## Protein content of retinas from Townes sickle cell mice (1 to 186 of 1495)

Townes HbSS mice have their own adult globin genes replaced by human alpha-globin and human sickle beta-globin, so they make sickle hemoglobin and develop sickle cell anemia; in this study their retinas showed functional and morphological degeneration of the outer layers. Retinas from adult animals, each sample pooling two animals, were measured by label-free shotgun proteomics.

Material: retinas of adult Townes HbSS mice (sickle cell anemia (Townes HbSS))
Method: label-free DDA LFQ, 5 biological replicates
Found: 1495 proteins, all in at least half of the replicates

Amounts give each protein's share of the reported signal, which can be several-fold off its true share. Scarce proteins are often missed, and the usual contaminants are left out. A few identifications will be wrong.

| rank | gene | protein | abundance (ppm) | seen in |
| --- | --- | --- | --- | --- |
| 1 | Eno1 | Alpha-enolase | 88000 | 5/5 |
| 2 | H2bc18 | Histone H2B type 2-B | 49000 | 5/5 |
| 3 | Tubb4b | Tubulin beta-4B chain | 32000 | 5/5 |
| 4 | Gapdh | Glyceraldehyde-3-phosphate dehydrogenase | 28000 | 5/5 |
| 5 | Actb | Actin, cytoplasmic 1 | 27000 | 5/5 |
| 6 | Aldoa | Fructose-bisphosphate aldolase A | 26000 | 5/5 |
| 7 | Atp5f1b | ATP synthase F(1) complex catalytic subunit beta, mitochondrial | 22000 | 5/5 |
| 8 | Tuba1b | Tubulin alpha-1B chain | 22000 | 5/5 |
| 9 | Pgk1 | Phosphoglycerate kinase 1 | 20000 | 5/5 |
| 10 | H2ac20/Hist2h2aa1 | Histone H2A type 2-C | 19000 | 5/5 |
| 11 | Glul | Glutamine synthetase | 17000 | 5/5 |
| 12 | Ppia | Peptidyl-prolyl cis-trans isomerase A | 16000 | 5/5 |
| 13 | Sag | S-arrestin | 16000 | 5/5 |
| 14 | Tpi1 | Triosephosphate isomerase | 13000 | 5/5 |
| 15 | Vim | Vimentin | 13000 | 5/5 |
| 16 | Pkm | Pyruvate kinase PKM | 11000 | 5/5 |
| 17 | Pgam1 | Phosphoglycerate mutase 1 | 10000 | 5/5 |
| 18 | Atp1a3 | Sodium/potassium-transporting ATPase subunit alpha-3 | 8800 | 5/5 |
| 19 | Tkt | Transketolase | 8200 | 5/5 |
| 20 | H4c1 | Histone H4 | 7800 | 5/5 |
| 21 | Dpysl2 | Dihydropyrimidinase-related protein 2 | 7700 | 5/5 |
| 22 | Ckb | Creatine kinase B-type | 7500 | 5/5 |
| 23 | Got1 | Aspartate aminotransferase, cytoplasmic | 7200 | 5/5 |
| 24 | Mdh2 | Malate dehydrogenase, mitochondrial | 6600 | 5/5 |
| 25 | H3c2 | Histone H3.2 | 6500 | 5/5 |
| 26 | Tubb5 | Tubulin beta-5 chain | 6200 | 5/5 |
| 27 | Gnat1 | Guanine nucleotide-binding protein G(t) subunit alpha-1 | 5900 | 5/5 |
| 28 | Lmnb1 | Lamin-B1 | 5900 | 5/5 |
| 29 | Ldha | L-lactate dehydrogenase A chain | 5700 | 5/5 |
| 30 | Atp5f1a | ATP synthase F(1) complex subunit alpha, mitochondrial | 5700 | 5/5 |
| 31 | Hspa8 | Heat shock cognate 71 kDa protein | 5400 | 5/5 |
| 32 | Taldo1 | Transaldolase | 5400 | 5/5 |
| 33 | Rlbp1 | Retinaldehyde-binding protein 1 | 5200 | 5/5 |
| 34 | Ywhaz | 14-3-3 protein zeta/delta | 5200 | 5/5 |
| 35 | Atp6v1a | V-type proton ATPase catalytic subunit A | 5000 | 5/5 |
| 36 | Slc25a4 | ADP/ATP translocase 1 | 4800 | 5/5 |
| 37 | Hsp90aa1 | Heat shock protein HSP 90-alpha | 4600 | 5/5 |
| 38 | Gnb1 | Guanine nucleotide-binding protein G(I)/G(S)/G(T) subunit beta-1 | 4500 | 5/5 |
| 39 | Eno2 | Gamma-enolase | 4500 | 5/5 |
| 40 | H1-4 | Histone H1.4 | 4100 | 5/5 |
| 41 | Gngt1 | Guanine nucleotide-binding protein G(T) subunit gamma-T1 | 4000 | 5/5 |
| 42 | Hnrnpa2b1 | Heterogeneous nuclear ribonucleoproteins A2/B1 | 3800 | 5/5 |
| 43 | Cox5a | Cytochrome c oxidase subunit 5A, mitochondrial | 3500 | 5/5 |
| 44 | Tubb2a | Tubulin beta-2A chain | 3400 | 5/5 |
| 45 | Ywhae | 14-3-3 protein epsilon | 3300 | 5/5 |
| 46 | Aldoc | Fructose-bisphosphate aldolase C | 3300 | 5/5 |
| 47 | Gdi1 | Rab GDP dissociation inhibitor alpha | 3100 | 5/5 |
| 48 | Cltc | Clathrin heavy chain 1 | 3100 | 5/5 |
| 49 | Rbp3 | Retinol-binding protein 3 | 3000 | 5/5 |
| 50 | Atp6v1b2 | V-type proton ATPase subunit B, brain isoform | 2900 | 5/5 |
| 51 | Ywhaq | 14-3-3 protein theta | 2600 | 5/5 |
| 52 | Mif | Macrophage migration inhibitory factor | 2600 | 5/5 |
| 53 | Crybb1 | Beta-crystallin B1 | 2500 | 5/5 |
| 54 | Hbb-b1 | Hemoglobin subunit beta-1 | 2400 | 5/5 |
| 55 | Uqcrc1 | Cytochrome b-c1 complex subunit 1, mitochondrial | 2400 | 5/5 |
| 56 | Hnrnpk | Heterogeneous nuclear ribonucleoprotein K | 2300 | 5/5 |
| 57 | Ywhab | 14-3-3 protein beta/alpha | 2300 | 5/5 |
| 58 | Crocc | Rootletin | 2200 | 5/5 |
| 59 | Park7 | Parkinson disease protein 7 homolog | 2200 | 5/5 |
| 60 | Ddah1 | N(G),N(G)-dimethylarginine dimethylaminohydrolase 1 | 2200 | 5/5 |
| 61 | Ywhag | 14-3-3 protein gamma | 2200 | 5/5 |
| 62 | Pebp1 | Phosphatidylethanolamine-binding protein 1 | 2200 | 5/5 |
| 63 | Hnrnpu | Heterogeneous nuclear ribonucleoprotein U | 2100 | 5/5 |
| 64 | Gnao1 | Guanine nucleotide-binding protein G(o) subunit alpha | 2100 | 5/5 |
| 65 | Vdac1 | Non-selective voltage-gated ion channel VDAC1 | 2100 | 5/5 |
| 66 | Hspd1 | 60 kDa heat shock protein, mitochondrial | 2000 | 5/5 |
| 67 | Mdh1 | Malate dehydrogenase, cytoplasmic | 1900 | 5/5 |
| 68 | Got2 | Aspartate aminotransferase, mitochondrial | 1900 | 5/5 |
| 69 | Sncb | Beta-synuclein | 1800 | 5/5 |
| 70 | Prdx2 | Peroxiredoxin-2 | 1800 | 5/5 |
| 71 | Vcp | Transitional endoplasmic reticulum ATPase | 1800 | 5/5 |
| 72 | Anp32e | Acidic leucine-rich nuclear phosphoprotein 32 family member E | 1700 | 5/5 |
| 73 | Ldhb | L-lactate dehydrogenase B chain | 1600 | 5/5 |
| 74 | Stxbp1 | Syntaxin-binding protein 1 | 1600 | 5/5 |
| 75 | Atp5pd | ATP synthase peripheral stalk subunit d, mitochondrial | 1600 | 5/5 |
| 76 | Glo1 | Lactoylglutathione lyase | 1500 | 5/5 |
| 77 | Uba1 | Ubiquitin-like modifier-activating enzyme 1 | 1500 | 5/5 |
| 78 | Gstp1 | Glutathione S-transferase P 1 | 1500 | 5/5 |
| 79 | Crybb3 | Beta-crystallin B3 | 1500 | 5/5 |
| 80 | Dpysl3 | Dihydropyrimidinase-like 3 | 1500 | 5/5 |
| 81 | Slc25a5 | ADP/ATP translocase 2 | 1500 | 5/5 |
| 82 | Epb41l2 | Epb4.1l2 protein | 1500 | 5/5 |
| 83 | Hnrnpm | Heterogeneous nuclear ribonucleoprotein M | 1400 | 5/5 |
| 84 | Atp1b2 | Sodium/potassium-transporting ATPase subunit beta-2 | 1400 | 5/5 |
| 85 | Eef1a1 | Elongation factor 1-alpha 1 | 1400 | 5/5 |
| 86 | Arrb1 | Beta-arrestin-1 | 1400 | 4/5 |
| 87 | Prdx5 | Peroxiredoxin-5, mitochondrial | 1300 | 5/5 |
| 88 | Sv2a | Synaptic vesicle glycoprotein 2A | 1300 | 5/5 |
| 89 | Dnm1 | Dynamin-1 | 1300 | 5/5 |
| 90 | Idh3a | Isocitrate dehydrogenase [NAD] subunit alpha, mitochondrial | 1300 | 5/5 |
| 91 | Crygc | Gamma-crystallin C | 1300 | 5/5 |
| 92 | Hist1h2ap/Hist1h2ao/Hist1h2an/… | Histone H2A type 1-P | 1300 | 5/5 |
| 93 | Pfkl | ATP-dependent 6-phosphofructokinase, liver type | 1200 | 5/5 |
| 94 | Prdx1 | Peroxiredoxin-1 | 1200 | 5/5 |
| 95 | Snap25 | Synaptosomal-associated protein 25 | 1100 | 5/5 |
| 96 | Anp32a | Acidic leucine-rich nuclear phosphoprotein 32 family member A | 1100 | 5/5 |
| 97 | Atp1a1 | Sodium/potassium-transporting ATPase subunit alpha-1 | 1100 | 5/5 |
| 98 | Ppp2r1a | Serine/threonine-protein phosphatase 2A 65 kDa regulatory subunit A alpha isoform | 1100 | 5/5 |
| 99 | Npm1 | Nucleophosmin | 1100 | 5/5 |
| 100 | Gpi | Glucose-6-phosphate isomerase | 1100 | 5/5 |
| 101 | Mtatp8 | ATP synthase F(0) complex subunit 8 | 1100 | 5/5 |
| 102 | Pdc | Phosducin | 1100 | 5/5 |
| 103 | H1-3 | Histone H1.3 | 1100 | 5/5 |
| 104 | Vamp2 | Vesicle-associated membrane protein 2 | 1100 | 5/5 |
| 105 | Hsp90ab1 | Heat shock protein HSP 90-beta | 1100 | 5/5 |
| 106 | Pacsin1 | Protein kinase C and casein kinase substrate in neurons protein 1 | 1100 | 5/5 |
| 107 | Tubb3 | Tubulin beta-3 chain | 1000 | 5/5 |
| 108 | Atp6v1e1 | V-type proton ATPase subunit E 1 | 1000 | 5/5 |
| 109 | Vdac2 | Non-selective voltage-gated ion channel VDAC2 | 1000 | 5/5 |
| 110 | Nsf | Vesicle-fusing ATPase | 990 | 5/5 |
| 111 | Crygs | Gamma-crystallin S | 970 | 5/5 |
| 112 | Impdh1 | Inosine-5'-monophosphate dehydrogenase 1 | 970 | 5/5 |
| 113 | H2bu2/H2bc26 | H2B.U histone 2 | 960 | 5/5 |
| 114 | Pdia3 | Protein disulfide-isomerase A3 | 950 | 5/5 |
| 115 | Ran | GTP-binding nuclear protein Ran | 940 | 5/5 |
| 116 | Khsrp | Far upstream element-binding protein 2 | 940 | 5/5 |
| 117 | Prdx6 | Peroxiredoxin-6 | 940 | 5/5 |
| 118 | Echdc1 | Ethylmalonyl-CoA decarboxylase | 930 | 5/5 |
| 119 | Slc2a1 | Solute carrier family 2, facilitated glucose transporter member 1 | 910 | 5/5 |
| 120 | Cct8 | T-complex protein 1 subunit theta | 880 | 5/5 |
| 121 | Hspe1 | 10 kDa heat shock protein, mitochondrial | 850 | 5/5 |
| 122 | Clta | Clathrin light chain A | 830 | 5/5 |
| 123 | Thy1 | Thy-1 membrane glycoprotein | 820 | 5/5 |
| 124 | Cox6b1 | Cytochrome c oxidase subunit 6B1 | 820 | 5/5 |
| 125 | Ncam1 | Neural cell adhesion molecule 1 | 810 | 5/5 |
| 126 | Ahcy | Adenosylhomocysteinase | 800 | 5/5 |
| 127 | Sh3gl2 | Endophilin-A1 | 790 | 5/5 |
| 128 | Ndufs1 | NADH-ubiquinone oxidoreductase 75 kDa subunit, mitochondrial | 780 | 5/5 |
| 129 | Sfn | 14-3-3 protein sigma | 770 | 3/5 |
| 130 | Hspa9 | Stress-70 protein, mitochondrial | 770 | 5/5 |
| 131 | Cfl1 | Cofilin-1 | 770 | 5/5 |
| 132 | Tubb4a | Tubulin beta-4A chain | 770 | 5/5 |
| 133 | Cryba4 | Beta-crystallin A4 | 760 | 5/5 |
| 134 | Hnrnpl | Heterogeneous nuclear ribonucleoprotein L | 760 | 5/5 |
| 135 | Ywhah | 14-3-3 protein eta | 750 | 5/5 |
| 136 | Cox6c | Cytochrome c oxidase subunit 6C | 730 | 5/5 |
| 137 | Stmn1 | Stathmin | 720 | 5/5 |
| 138 | Hsp90b1 | Endoplasmin | 690 | 5/5 |
| 139 | Hint1 | Adenosine 5'-monophosphoramidase HINT1 | 690 | 5/5 |
| 140 | Atp5po | ATP synthase peripheral stalk subunit OSCP, mitochondrial | 670 | 5/5 |
| 141 | Crygd/Cryge/Crygf | Gamma-crystallin D | 670 | 5/5 |
| 142 | Guk1 | Guanylate kinase | 660 | 5/5 |
| 143 | Cse1l | Exportin-2 | 660 | 5/5 |
| 144 | Hspa4l | Heat shock 70 kDa protein 4L | 640 | 5/5 |
| 145 | Crym | Ketimine reductase mu-crystallin | 630 | 5/5 |
| 146 | Pcbp1 | Poly(rC)-binding protein 1 | 630 | 5/5 |
| 147 | Add1 | Alpha-adducin | 630 | 5/5 |
| 148 | Atp2b1 | Plasma membrane calcium-transporting ATPase 1 | 620 | 5/5 |
| 149 | Cirbp | Cold-inducible RNA-binding protein | 620 | 5/5 |
| 150 | Hspb1 | Heat shock protein beta-1 | 620 | 5/5 |
| 151 | Hnrnpc | Heterogeneous nuclear ribonucleoproteins C1/C2 | 610 | 5/5 |
| 152 | Ube2v1 | Ubiquitin-conjugating enzyme E2 variant 1 | 610 | 5/5 |
| 153 | Rac1/Rac3 | Ras-related C3 botulinum toxin substrate 1 | 610 | 5/5 |
| 154 | Lmnb2 | Lamin-B2 | 600 | 5/5 |
| 155 | Hmgb1 | High mobility group protein B1 | 590 | 5/5 |
| 156 | Fabp5 | Fatty acid-binding protein 5 | 590 | 5/5 |
| 157 | Scrn1 | Secernin-1 | 590 | 5/5 |
| 158 | Hnrnpa1 | Heterogeneous nuclear ribonucleoprotein A1 | 590 | 5/5 |
| 159 | Atp5mf | ATP synthase F(0) complex subunit f, mitochondrial | 580 | 5/5 |
| 160 | Stx1b | Syntaxin-1B | 580 | 5/5 |
| 161 | Rs1 | Retinoschisin | 580 | 5/5 |
| 162 | Hspa5 | Endoplasmic reticulum chaperone BiP | 580 | 5/5 |
| 163 | Aldh1a1 | Aldehyde dehydrogenase 1A1 | 570 | 5/5 |
| 164 | Eef2 | Elongation factor 2 | 570 | 5/5 |
| 165 | Rpl3 | Large ribosomal subunit protein uL3 | 570 | 5/5 |
| 166 | Slc3a2 | Amino acid transporter heavy chain SLC3A2 | 560 | 5/5 |
| 167 | Prkar2a | cAMP-dependent protein kinase type II-alpha regulatory subunit | 560 | 5/5 |
| 168 | Tpm3 | Tropomyosin alpha-3 chain | 560 | 5/5 |
| 169 | Rpl4 | Large ribosomal subunit protein uL4 | 550 | 5/5 |
| 170 | Gstm1 | Glutathione S-transferase Mu 1 | 550 | 5/5 |
| 171 | Uchl1 | Ubiquitin carboxyl-terminal hydrolase isozyme L1 | 540 | 5/5 |
| 172 | Slc12a5 | Solute carrier family 12 member 5 | 530 | 5/5 |
| 173 | Aco2 | Aconitate hydratase, mitochondrial | 520 | 5/5 |
| 174 | Atp6v0a1 | V-type proton ATPase 116 kDa subunit a 1 | 520 | 5/5 |
| 175 | Rom1 | Rod outer segment membrane protein 1 | 520 | 5/5 |
| 176 | Srsf4 | Serine/arginine-rich splicing factor 4 | 520 | 5/5 |
| 177 | Ddx39b | Spliceosome RNA helicase Ddx39b | 520 | 5/5 |
| 178 | Cplx4 | Complexin-4 | 520 | 5/5 |
| 179 | Ptms | Parathymosin | 510 | 5/5 |
| 180 | Grk1 | Rhodopsin kinase GRK1 | 510 | 5/5 |
| 181 | Eif4a2 | Eukaryotic initiation factor 4A-II | 510 | 5/5 |
| 182 | Cbr1 | Carbonyl reductase [NADPH] 1 | 510 | 5/5 |
| 183 | Tf | Serotransferrin | 500 | 5/5 |
| 184 | Atp5f1d | ATP synthase F(1) complex subunit delta, mitochondrial | 500 | 5/5 |
| 185 | Ddah2 | Putative hydrolase DDAH2 | 500 | 5/5 |
| 186 | Hnrnpul2 | Heterogeneous nuclear ribonucleoprotein U-like protein 2 | 490 | 5/5 |

Glycolytic enzymes, cytoskeletal proteins and histones are among the most abundant proteins, together with rod phototransduction proteins such as S-arrestin and rod transducin. Glutamine synthetase and retinaldehyde-binding protein 1 reflect Müller glia.